**PE O-17:1_22:4**

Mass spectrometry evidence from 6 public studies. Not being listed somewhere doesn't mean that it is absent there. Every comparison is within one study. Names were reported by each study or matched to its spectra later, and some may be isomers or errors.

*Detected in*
* tongue (Homo sapiens); 1 study
* MIA PaCa-2 cells (Homo sapiens); 1 study
* PANC-1 cells (Homo sapiens); 1 study
* blood (Homo sapiens); 1 study
* lung airways (Mus musculus); 1 study
* liver (Mus musculus); 1 study

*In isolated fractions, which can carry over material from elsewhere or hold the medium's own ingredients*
* skeletal muscle, mitochondria (Mus musculus); 1 study